# CPPED1 (Serine/threonine-protein phosphatase CPPED1), Homo sapiens [Q9BRF8] (entries 1 to 278 of 835)

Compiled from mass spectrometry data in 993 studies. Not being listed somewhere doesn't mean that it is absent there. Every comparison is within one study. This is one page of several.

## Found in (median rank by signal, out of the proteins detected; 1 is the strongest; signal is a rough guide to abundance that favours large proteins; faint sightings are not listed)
* intermediate monocytes — rank 120 of 4100 (1 study)
* MUTZ-3 cells — rank 140 of 4200 (1 study)
* pancreatic duct-like organoids — rank 220 of 4200 (1 study)
* MelJuSo cells — rank 430 of 6700 (1 study)
* blood neutrophils — rank 360 of 3800 (9 studies, middle half 320 to 460)
* neutrophils — rank 310 of 2900 (5 studies, 230 to 800)
* outer annulus fibrosus — rank 260 of 1500 (1 study)
* mammary xenograft tumor (Homo sapiens with Mus musculus) — rank 650 of 8100 (1 study)
* skin mast cells — rank 400 of 2900 (1 study)
* monocytes (Homo sapiens with Zika virus) — rank 430 of 2800 (1 study)
* blood outgrowth endothelial cells — rank 760 of 8300 (1 study)
* gingival fibroblasts (Homo sapiens with Human alphaherpesvirus 1) — rank 610 of 5200 (1 study)
* cartilage chondrocytes — rank 470 of 3100 (1 study)
* dental pulp — rank 260 of 870 (1 study)
* Hs68 cells — rank 300 of 1200 (1 study)
* HepAD38 cells — rank 620 of 4400 (1 study)
* monocyte-derived macrophages — rank 680 of 5000 (8 studies, middle half 630 to 840)
* nasal secretions — rank 360 of 1400 (1 study)
* red blood cells — rank 280 of 800 (4 studies, 270 to 380)
* monocytes — rank 530 of 2900 (4 studies, 430 to 620)
* tear fluid — rank 480 of 2400 (7 studies, 200 to 670)
* adipose tissue mast cells — rank 540 of 3000 (1 study)
* intestine — rank 490 of 2400 (2 studies, 480 to 500)
* HFFF-TERT fibroblasts (Homo sapiens with human cytomegalovirus) — rank 760 of 5800 (1 study)
* HepG2 cells — rank 800 of 6200 (19 studies, middle half 510 to 1100)
* blood — rank 310 of 950 (1 study)
* lymph node perfusate — rank 400 of 1500 (1 study)
* Hep3B2.1-7 cells — rank 840 of 6600 (1 study)
* mesangial cells — rank 870 of 6800 (1 study)
* AML blasts — rank 800 of 5800 (2 studies, 630 to 980)
* bile — rank 480 of 2000 (2 studies, 350 to 600)
* jejunal mucosa — rank 850 of 6400 (1 study)
* primary hepatocytes — rank 750 of 4900 (3 studies, 740 to 760)
* lung endothelial cells — rank 990 of 8500 (1 study)
* bronchoalveolar lavage fluid — rank 470 of 1900 (4 studies, 390 to 2900)
* C3A cells — rank 640 of 3400 (1 study)
* dermal interstitial fluid — rank 390 of 1300 (1 study)
* cardiac endothelial cells — rank 1000 of 8400 (1 study)
* dental pulp stem cells — rank 740 of 4400 (1 study)
* peripheral blood mononuclear cells — rank 860 of 5900 (5 studies, 770 to 2900)
* microglia — rank 970 of 7200 (1 study)
* reticulocytes — rank 390 of 1200 (1 study)
* KGN cells — rank 740 of 4100 (3 studies, 620 to 970)
* jejunal enterocytes — rank 900 of 6200 (1 study)
* synovial membrane — rank 980 of 7000 (1 study)
* circulating osteoprogenitor cells — rank 630 of 2900 (1 study)
* kidney endothelial cells — rank 1100 of 8500 (1 study)
* monocyte-derived mature dendritic cells (Homo sapiens with Human alphaherpesvirus 1) — rank 760 of 3900 (1 study)
* endothelial colony forming cells — rank 1100 of 8300 (1 study)
* CD8+ CAR-T cells — rank 990 of 6400 (1 study)
* HUVEC — rank 990 of 6300 (6 studies, 610 to 1200)
* saliva — rank 350 of 750 (8 studies, middle half 260 to 390)
* synovial fibroblasts — rank 830 of 4100 (2 studies, 600 to 1100)
* melanoma tumor — rank 680 of 2700 (1 study)
* hCMEC/D3 cells — rank 970 of 5500 (2 studies, 870 to 1100)
* metastatic pancreatic ductal adenocarcinoma tumor — rank 1100 of 7000 (1 study)
* liver endothelial cells — rank 1200 of 8400 (1 study)
* skin fibroblasts — rank 880 of 4400 (7 studies, 700 to 1700)
* mobilized peripheral blood CD34+ cells — rank 1200 of 8300 (1 study)
* leukemic stem/progenitor cells — rank 1200 of 7800 (1 study)
* lentoid bodies — rank 1300 of 8700 (1 study)
* ocular surface — rank 550 of 1600 (1 study)
* brain endothelial cells — rank 1300 of 8500 (1 study)
* mature monocyte-derived dendritic cells (Homo sapiens with human herpesvirus 2) — rank 850 of 3800 (1 study)
* thrombus — rank 480 of 1200 (1 study)
* aortic endothelial cells — rank 1100 of 6100 (2 studies, 1000 to 1200)
* dermis — rank 690 of 2500 (2 studies, 330 to 1100)
* thoracic aorta — rank 1100 of 6800 (1 study)
* wound fluid — rank 380 of 750 (1 study)
* MOLM-13 cells — rank 1200 of 7600 (2 studies, 1100 to 1300)
* monocyte-derived mature dendritic cells (Homo sapiens with Human alphaherpesvirus 2) — rank 880 of 3900 (1 study)
* gastric tumor tissue — rank 560 of 1500 (1 study)
* cancer-associated fibroblasts — rank 1200 of 6700 (2 studies, 1100 to 1300)
* hepatocyte spheroids — rank 820 of 3200 (3 studies, 760 to 1000)
* hepatocytes — rank 880 of 3500 (7 studies, 700 to 1600)
* pancreatic stellate cells — rank 960 of 4200 (1 study)
* olfactory mucosa — rank 860 of 3300 (1 study)
* MRC-5 cells — rank 1100 of 5900 (1 study)
* BJ fibroblasts — rank 750 of 2500 (1 study)
* articular chondrocytes — rank 1300 of 7200 (1 study)
* upper respiratory tract swabs (Homo sapiens with Severe acute respiratory syndrome coronavirus 2) — rank 520 of 1200 (1 study)
* macrophages — rank 920 of 3600 (2 studies, 720 to 1100)
* iPSC-derived endothelial cells — rank 1200 of 6700 (1 study)
* nasal mucosa — rank 960 of 4000 (1 study)
* tumor interstitial fluid — rank 720 of 2200 (1 study)
* sputum — rank 570 of 1400 (4 studies, 210 to 980)
* SCC13 cells — rank 1000 of 4400 (1 study)
* SNU-423 cells — rank 1300 of 6600 (1 study)
* monocyte-derived mature dendritic cells — rank 960 of 3900 (1 study)
* lymphoma cell lines — rank 1500 of 9100 (1 study)
* Tig120 fibroblasts — rank 920 of 3500 (1 study)
* amnion — rank 730 of 2100 (1 study)
* SK-OV-3 cells — rank 990 of 3900 (5 studies, 880 to 2200)
* SKOV3-IP1 cells — rank 1300 of 6300 (1 study)
* LS1034 cells — rank 1400 of 7900 (1 study)
* peripheral blood leukemia cells — rank 1200 of 5600 (3 studies, 1000 to 1800)
* mitral valve — rank 870 of 3000 (1 study)
* coronary artery endothelial cells — rank 1000 of 3900 (4 studies, 800 to 1300)
* HMy2.C1R cells — rank 1400 of 7700 (1 study)
* thyroid gland — rank 1000 of 4100 (2 studies, 920 to 1200)
* tear fluid and conjunctival cells — rank 530 of 1100 (1 study)
* femoral artery — rank 980 of 3600 (1 study)
* Ewing sarcoma cells — rank 1400 of 7300 (1 study)
* vertebral bone marrow — rank 450 of 760 (1 study)
* myocardium — rank 870 of 2800 (1 study)
* A549 cells (Homo sapiens with Influenza B virus) — rank 1200 of 5300 (1 study)
* urinary bladder — rank 1100 of 4600 (1 study)
* UPMM2 cells — rank 900 of 3000 (1 study)
* EA.hy926 cells — rank 1500 of 7900 (2 studies, 1200 to 1800)
* myotubes — rank 980 of 3500 (2 studies, 970 to 980)
* podocytes — rank 860 of 2700 (2 studies, 800 to 910)
* brown adipocytes — rank 920 of 3100 (1 study)
* MRC-5 cells (Homo sapiens with Simian adenovirus Y25 with Severe acute respiratory syndrome coronavirus 2) — rank 1300 of 5900 (1 study)
* liver — rank 1100 of 4700 (21 studies, middle half 810 to 1500)
* menstrual blood-derived mesenchymal stem cells — rank 600 of 1300 (1 study)
* CD4+ CAR-T cells — rank 1200 of 5100 (1 study)
* iPSC-derived microglia — rank 1200 of 4800 (4 studies, 800 to 2300)
* HFF-1 cells — rank 1200 of 4700 (4 studies, 920 to 1600)
* cerebral cortex — rank 1300 of 5600 (3 studies, 1300 to 3500)
* gastric tumor stroma — rank 670 of 1500 (1 study)
* neural retina — rank 490 of 810 (1 study)
* mature monocyte-derived dendritic cells (Homo sapiens with human herpesvirus 1) — rank 1100 of 3800 (1 study)
* kidney cortex — rank 1200 of 4600 (2 studies, 890 to 1500)
* HFF-1 cells (Homo sapiens with Monkeypox virus) — rank 960 of 3000 (1 study)
* bone marrow leukemic blasts — rank 810 of 2200 (1 study)
* skeletal muscle fibers — rank 780 of 2000 (3 studies, 580 to 1100)
* UT-7 cells — rank 1300 of 5900 (1 study)
* iPSC-derived macrophages — rank 1200 of 4500 (4 studies, 790 to 1600)
* mural thrombus — rank 740 of 1700 (1 study)
* A549-ACE2 cells (Homo sapiens with Severe acute respiratory syndrome-related coronavirus) — rank 1300 of 5700 (1 study)
* colon submucosa/wall — rank 980 of 3000 (1 study)
* OSU-CLL cells — rank 520 of 840 (1 study)
* renal proximal tubular epithelial cells (Homo sapiens with BK polyomavirus) — rank 1600 of 7500 (1 study)
* skin-derived mast cells — rank 1200 of 4100 (1 study)
* kidney organoids — rank 1100 of 3800 (2 studies)
* AML cells — rank 1400 of 5800 (4 studies, 1100 to 2600)
* A549 cells (Homo sapiens with Influenza A virus) — rank 1500 of 7100 (4 studies, 1400 to 4700)
* UPMM3 cells — rank 1000 of 3200 (1 study)
* brainstem — rank 1200 of 4000 (1 study)
* drain fluid — rank 710 of 1500 (1 study)
* dermal lymphatic endothelial cells — rank 1300 of 4600 (1 study)
* A549-ACE2 cells (Homo sapiens with Severe acute respiratory syndrome coronavirus 2) — rank 1400 of 5700 (3 studies, 1300 to 3200)
* uterine fluid — rank 920 of 2400 (1 study)
* sonicate fluid — rank 810 of 1900 (2 studies, 280 to 1400)
* HT-1080 cells — rank 1300 of 5000 (5 studies, 1100 to 3800)
* rectal cancer — rank 1200 of 4000 (1 study)
* entorhinal cortex — rank 1300 of 4800 (1 study)
* renal proximal tubular epithelial cells — rank 1600 of 7500 (1 study)
* SNU-475 cells — rank 610 of 1000 (1 study)
* NB1 cells — rank 1700 of 8300 (2 studies, 1300 to 2100)
* duodenum — rank 650 of 1200 (1 study)
* OCI-AML3 cells — rank 1300 of 4300 (3 studies, 1200 to 1400)
* right ventricle myocardium — rank 980 of 2600 (1 study)
* heart — rank 1100 of 3500 (4 studies, 980 to 1600)
* tubulointerstitium — rank 690 of 1300 (1 study)
* umbilical vein endothelial cells — rank 1200 of 4100 (6 studies, 970 to 1400)
* intestinal epithelial cell monolayers — rank 1400 of 5500 (1 study)
* 2102Ep cells — rank 1100 of 3200 (1 study)
* mature monocyte-derived dendritic cells — rank 1200 of 3800 (1 study)
* pancreatic stroma — rank 880 of 2000 (1 study)
* internal thoracic artery endothelial cells — rank 1100 of 3000 (1 study)
* activated CD4+ T cells — rank 1100 of 3400 (1 study)
* soleus muscle — rank 1300 of 4700 (2 studies, 1200 to 1500)
* gingival crevicular fluid (Homo sapiens with microbial community) — rank 980 of 2500 (1 study)
* colorectal cancer organoids — rank 1600 of 6200 (3 studies, 900 to 2000)
* LX-2 cells — rank 1700 of 7300 (2 studies, 1600 to 1800)
* fibroblasts (Homo sapiens with human cytomegalovirus) — rank 1600 of 6600 (1 study)
* peripheral blood leukocytes — rank 1300 of 4100 (1 study)
* intestinal organoid monolayers (Homo sapiens with microbial community) — rank 1600 of 6300 (1 study)
* WaGa cells (Homo sapiens with Merkel cell polyomavirus) — rank 1300 of 4200 (1 study)
* testis — rank 1500 of 5700 (1 study)
* anterior lens capsule — rank 1500 of 5500 (1 study)
* gingival crevicular fluid — rank 600 of 880 (1 study)
* infrarenal aorta — rank 970 of 2300 (1 study)
* monocyte-derived dendritic cells — rank 930 of 2100 (1 study)
* nasal epithelium ALI culture — rank 1300 of 4300 (1 study)
* leukocytes — rank 600 of 880 (1 study)
* intrahepatic cholangiocarcinoma cell lines — rank 1000 of 2700 (1 study)
* HEK293A cells — rank 1300 of 4400 (1 study)
* H460 cells — rank 1600 of 6500 (1 study)
* placenta barrier model — rank 1700 of 7000 (1 study)
* SGBS preadipocytes — rank 1000 of 2600 (1 study)
* bone marrow stromal cells — rank 1100 of 2800 (2 studies, 820 to 1400)
* lung alveoli — rank 850 of 1700 (1 study)
* kidney — rank 1100 of 2900 (9 studies, middle half 1000 to 1200)
* exocrine pancreas parenchyma — rank 1000 of 2500 (1 study)
* olfactory bulb — rank 1100 of 3000 (2 studies, 850 to 1400)
* jejunal enteroids — rank 1700 of 6700 (1 study)
* kidney tubular epithelial cells — rank 2000 of 9200 (1 study)
* SK-N-SH cells (Homo sapiens with Severe acute respiratory syndrome coronavirus 2) — rank 1400 of 4600 (1 study)
* myoblasts — rank 1100 of 2700 (2 studies, 960 to 1200)
* U-87 MG cells — rank 1800 of 7400 (1 study)
* left ventricle myocardium — rank 1100 of 2700 (2 studies, 990 to 1200)
* tumor pericytes — rank 1600 of 5600 (1 study)
* SW620 cells — rank 1700 of 6700 (4 studies, 1300 to 1900)
* PeTa cells — rank 1300 of 3700 (1 study)
* carotid atherosclerotic plaque — rank 1200 of 3000 (2 studies, 730 to 1600)
* nasal epithelium ALI culture (Homo sapiens with Severe acute respiratory syndrome coronavirus 2) — rank 1400 of 4300 (1 study)
* liver metastasis — rank 1800 of 7000 (1 study)
* tonsil — rank 1500 of 5000 (1 study)
* breast — rank 1600 of 5900 (3 studies, 1200 to 2200)
* IMR-90 cells — rank 1800 of 7500 (1 study)
* dermal fibroblasts — rank 1600 of 5300 (10 studies, middle half 1100 to 2000)
* colorectal tumor — rank 1400 of 4000 (5 studies, 1100 to 2700)
* white matter — rank 1300 of 3600 (3 studies, 670 to 2500)
* Huh1 cells — rank 1600 of 5900 (2 studies, 1600 to 1700)
* endometrium — rank 1300 of 4000 (1 study)
* THP-1 macrophages — rank 1500 of 4800 (9 studies, middle half 1200 to 1800)
* A549-ACE2 cells — rank 1600 of 5700 (3 studies, 1300 to 3300)
* AsPC-1 cells — rank 1400 of 4000 (3 studies, 820 to 1500)
* H226 cells — rank 1200 of 3100 (1 study)
* low-grade serous ovarian carcinoma cell lines — rank 1600 of 5500 (1 study)
* foreskin fibroblasts — rank 1200 of 3000 (3 studies, 1000 to 1200)
* carotid artery — rank 1000 of 2200 (1 study)
* iris — rank 1100 of 2800 (1 study)
* gastric tumor tissue immune cells — rank 880 of 1600 (1 study)
* mammary epithelial and breast cancer cell lines — rank 1400 of 4300 (1 study)
* NB4 cells — rank 1500 of 4900 (2 studies, 1000 to 2100)
* iPSC-derived myoblasts — rank 1700 of 5700 (1 study)
* bone marrow reticulocytes — rank 920 of 1700 (1 study)
* ovarian tumor — rank 1900 of 7300 (3 studies, 1600 to 2000)
* bone marrow mesenchymal progenitor cells — rank 1300 of 3500 (1 study)
* hepatocyte-like cells — rank 1300 of 3300 (1 study)
* pleura — rank 1700 of 5500 (1 study)
* A549 cells — rank 1800 of 6300 (27 studies, middle half 1500 to 2200)
* HCCLM3 cells — rank 1700 of 5800 (1 study)
* HFF-1 cells (Homo sapiens with Human betaherpesvirus 5) — rank 1600 of 5100 (1 study)
* RCC4 cells — rank 1800 of 6300 (1 study)
* adrenal gland — rank 1900 of 6900 (2 studies, 1800 to 1900)
* THP-1 cells (Homo sapiens with Semliki Forest virus) — rank 1600 of 4900 (1 study)
* retinal pigment epithelium — rank 1900 of 7100 (1 study)
* HepaRG cells — rank 1100 of 2200 (3 studies, 1000 to 1100)
* 2-cell embryo — rank 1800 of 6100 (1 study)
* skin — rank 1300 of 3400 (10 studies, middle half 910 to 1900)
* myoblasts (Homo sapiens with Zika virus) — rank 1300 of 3300 (1 study)
* Panc 10.05 cells — rank 1700 of 5500 (1 study)
* 3D bone model — rank 1300 of 3300 (1 study)
* SK-MEL-28 cells — rank 1900 of 7000 (2 studies, 1600 to 2100)
* blastocyst — rank 1700 of 5800 (1 study)
* IGROV1 cells — rank 1600 of 5200 (1 study)
* colon — rank 1500 of 4400 (7 studies, 1000 to 2900)
* paraganglioma — rank 1300 of 3500 (1 study)
* JHOC-5 cells — rank 1900 of 6900 (2 studies, 1300 to 2400)
* SK-N-BE(2) cells — rank 1800 of 6600 (2 studies, 1600 to 2000)
* alveoli — rank 850 of 1400 (1 study)
* MKL-1 cells (Homo sapiens with Merkel cell polyomavirus) — rank 1400 of 3900 (1 study)
* aortic valve — rank 1400 of 3800 (1 study)
* OMM2.5 cells — rank 1300 of 3400 (1 study)
* mature scar — rank 870 of 1400 (1 study)
* CD34+ bone marrow cells — rank 1500 of 4100 (1 study)
* left atrium — rank 1700 of 5300 (1 study)
* WI-38 cells — rank 1200 of 2500 (1 study)
* esophageal epithelium — rank 1200 of 2500 (1 study)
* HPAF-II cells — rank 1400 of 3400 (2 studies, 980 to 1700)
* left ventricle — rank 1700 of 5000 (5 studies, 620 to 2000)
* heart left ventricle — rank 1900 of 6800 (2 studies, 1600 to 2300)
* prostate — rank 1600 of 4700 (2 studies, 880 to 2300)
* colon goblet cells — rank 1900 of 6800 (1 study)
* UPMD2 cells — rank 1300 of 3200 (1 study)
* lung microvascular endothelial cells — rank 1600 of 4600 (1 study)
* subcutaneous adipose tissue — rank 1300 of 3100 (4 studies, 750 to 2700)
* granulosa cells — rank 1600 of 4600 (3 studies, 1600 to 2600)
* epithelium overlying fibroblastic foci — rank 1200 of 2500 (1 study)
* A549 cells (Homo sapiens with Simian adenovirus Y25 with Severe acute respiratory syndrome coronavirus 2) — rank 1900 of 6400 (1 study)
* germinal vesicle oocytes — rank 1900 of 6000 (1 study)
* OCI-AML5 cells — rank 1800 of 5900 (1 study)
* vertebra — rank 1800 of 5700 (1 study)
* type 2 skeletal muscle fibers — rank 1000 of 1900 (1 study)
* THP-1 cells — rank 1700 of 5100 (15 studies, middle half 1300 to 2500)
* low-density neutrophils — rank 1400 of 3200 (1 study)
* oral squamous cell carcinoma — rank 1600 of 4600 (1 study)
* pancreatic β-like cell spheroids — rank 1200 of 2400 (1 study)
* K562 cells — rank 1900 of 6100 (21 studies, middle half 1600 to 2300)
* LNCaP AI cells — rank 2000 of 6700 (1 study)
* cerebellum — rank 1400 of 3300 (2 studies, 1000 to 1800)
* fibroblastic foci — rank 1100 of 2000 (2 studies, 900 to 1300)
* induced regulatory T cells — rank 1400 of 3500 (1 study)
* A549-hACE2 cells — rank 2000 of 6700 (1 study)